== Transcriptional antiactivator ExsD (exsD) in Pseudomonas aeruginosa [Q9I321] ==

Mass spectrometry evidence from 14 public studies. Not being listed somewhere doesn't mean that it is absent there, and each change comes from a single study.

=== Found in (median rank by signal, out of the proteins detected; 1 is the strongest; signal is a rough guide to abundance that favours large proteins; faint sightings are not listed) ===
cultured cells	rank 940 of 2800 (9 studies, middle half 680 to 1100)
cultured cells (Pseudomonas aeruginosa with Pseudomonas phage phiKZ)	rank 1100 of 3000 (2 studies, 860 to 1300)
cultured cells (Pseudomonas aeruginosa with Pseudomonas phage WCHPA-P1)	rank 1600 of 3400 (1 study)
intracellular in epithelial cells (Pseudomonas aeruginosa with Homo sapiens)	rank 2400 of 4200 (1 study)

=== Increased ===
nutrient-replete growth vs 48 h nitrogen starvation [Pseudomonas aeruginosa UCBPP-PA14 cells in MOPS minimal medium]: 16x (n=4)

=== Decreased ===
hydrogen peroxide (2 h) vs untreated 2 h control [Pseudomonas aeruginosa clinical isolate LESB58 grown in cation-adjusted Mueller-Hinton broth]: 10x (n=4)
carbenicillin (4 h) vs untreated 4 h control [Pseudomonas aeruginosa clinical isolate LESB58 grown in cation-adjusted Mueller-Hinton broth]: 2.5x (n=4)
oxaborole-resistant mutant 5 vs wild type [Pseudomonas aeruginosa cultured in LB medium to early stationary phase]: 5.5x (n=4)
oxaborole-resistant mutant 7 vs wild type [Pseudomonas aeruginosa cultured in LB medium to early stationary phase]: 4.8x (n=4)
oxaborole-resistant mutant 10 vs wild type [Pseudomonas aeruginosa cultured in LB medium to early stationary phase]: 4x (n=4)
oxaborole-resistant mutant 11 vs wild type [Pseudomonas aeruginosa cultured in LB medium to early stationary phase]: 3.6x (n=4)
lon disruption mutant vs wild type, at 0 min after spectinomycin [Pseudomonas aeruginosa PAO1 cells grown in LB]: 1.4x (n=3)

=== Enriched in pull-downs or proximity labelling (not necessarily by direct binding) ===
heme probe IW39 vs DMSO, cells grown in minimal medium [probe-labelled, biotin-enriched proteins from Pseudomonas aeruginosa PAO1 cells]: 2.3x (n=4)